**LSM14A (LSM14A, SCD6 homolog A (S. cerevisiae)), Equus caballus [ENSECAP00000013997]**

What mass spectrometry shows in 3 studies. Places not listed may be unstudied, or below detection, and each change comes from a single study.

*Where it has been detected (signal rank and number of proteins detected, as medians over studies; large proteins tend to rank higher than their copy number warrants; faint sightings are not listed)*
* left atrium: no. 2200 of 3500 (2 studies, 1700 to 2700)
* right ventricle: no. 2600 of 4600 (1 study)
* superficial digital flexor tendon: no. 2700 of 4600 (1 study)
* left ventricle: no. 2700 of 4500 (1 study)
* right atrium: no. 3000 of 4800 (1 study)